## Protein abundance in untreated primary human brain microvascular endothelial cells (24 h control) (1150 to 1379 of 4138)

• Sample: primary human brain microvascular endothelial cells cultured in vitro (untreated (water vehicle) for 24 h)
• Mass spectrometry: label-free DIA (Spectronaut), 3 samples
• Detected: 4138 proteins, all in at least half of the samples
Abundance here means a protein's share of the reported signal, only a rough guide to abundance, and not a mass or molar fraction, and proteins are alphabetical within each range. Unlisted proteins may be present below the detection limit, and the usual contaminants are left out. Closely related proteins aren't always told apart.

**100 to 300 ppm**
• AP1G1
• ARHGAP17
• ATP5ME
• ATP5PF
• BAX
• BCAT1
• BCLAF1
• CHP1
• CKAP5
• CYC1
• DDAH1
• DOCK6
• DYNC1LI2
• ECPAS
• EDC4
• EIF3H
• EIF3J
• EOGT
• FEN1
• FERMT2
• GDI1
• GFM1
• GFUS
• GNAS
• HIP1R
• HLA-C
• IARS2
• LGALS3
• LSM3
• MAGED2
• MRPL37
• NCKAP1
• NECTIN2
• NID1
• PACSIN2
• PCBD1
• PDAP1
• PLAA
• PNN
• PRPS1
• PTMA
• PXN
• RDH11
• RPL37A
• RTRAF
• S100A16
• SEC13
• SLC25A12
• SNRPA
• SPAG9
• SPCS3
• SRP9
• STK24
• STX12
• SUCLG1
• TIMM44
• TXLNA
• USP7
• ZNF428

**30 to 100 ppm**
• ABCF3
• ACAA2
• AFG3L2
• AIFM1
• AIMP2
• ALDH16A1
• APEH
• APP
• ARHGEF1
• ARPC1A
• ASL
• ASPH
• ATL3
• ATP1B3
• BCAR1
• BLMH
• BTF3
• CCDC50
• CCS
• CD151
• CDC5L
• CDK1
• CEP170
• CHMP4B
• CIAPIN1
• CLUH
• CNBP
• CNOT1
• CNP
• COPS6
• CPNE3
• CPSF7
• CRTAP
• CRYZ
• CSK
• CSNK2A1
• CSNK2A2
• CYP51A1
• DAB2
• DDX23
• DFFA
• DHCR24
• DNAJA2
• DNAJC3
• DRG1
• EIF3K
• EPB41L2
• EPHA2
• ERLIN1
• EXOC4
• FADS2
• FARSA
• GALNT1
• GBA1
• GIT1
• GPD2
• GPX8
• GRPEL1
• GSTK1
• H2AC21
• HDGF
• HEBP1
• HOOK3
• HPCAL1
• IMPDH1
• ITGB3
• ITPA
• KLC1
• KLC2
• LAMA4
• LARP1
• LRRC40
• LUC7L2
• MBNL1
• ME1
• MESD
• METAP2
• MGST2
• MLEC
• MRPL17
• MTA2
• MVD
• MYO9B
• NDUFA9
• NDUFB10
• NECAP2
• NME1
• NMT1
• NOP58
• NPLOC4
• NRCAM
• NRP2
• NT5DC2
• NUDCD2
• NUP214
• OCIAD1
• OPA1
• OSBP
• PAFAH1B2
• PAFAH1B3
• PBXIP1
• PCNP
• PDCD10
• PDCD6
• PFDN1
• PFDN6
• PGM3
• PHF5A
• PLBD2
• PMPCB
• PNPT1
• PPA2
• PPP1R12A
• PPP5C
• PRKACB
• PYCR1
• RAB10
• RAB18
• RAB5C
• RAB8A
• RBM15
• REXO2
• RPL32
• RSL1D1
• SAMHD1
• SDCBP
• SEC16A
• SEC23B
• SEC23IP
• SEPTIN11
• SGTA
• SLC25A24
• SLK
• SMARCC2
• SMC2
• SMC4
• SNAP23
• SNCA
• SNX12
• SON
• SPTLC1
• SPTLC2
• SRP54
• STAU1
• SUN2
• TCEA1
• TFAM
• THOP1
• TICAM2/TMED7
• TIMM13
• TM9SF3
• TMED10
• TMED2
• TMX3
• TOMM70
• TPT1
• TRA2B
• TRIP13
• TST
• TXNDC12
• UAP1
• UBAP2L
• UBQLN1
• UBTF
• UFC1
• UMPS
• UPF2
• USP9Y
• WASF2
• WDR77
• ZPR1